== TG 16:1_38:8 ==

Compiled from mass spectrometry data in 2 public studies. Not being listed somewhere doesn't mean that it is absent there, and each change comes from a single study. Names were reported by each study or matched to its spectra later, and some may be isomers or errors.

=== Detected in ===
• liver (Mus musculus)	1 study
• liver tumor (Mus musculus)	1 study

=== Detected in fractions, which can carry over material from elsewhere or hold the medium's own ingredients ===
• SH-SY5Y cells, endolysosomes (Homo sapiens)	1 study

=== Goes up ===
• liver of adult male C57BL/6N mice; high fat diet vs control diet, both PBS injected: 4.9× (n=4)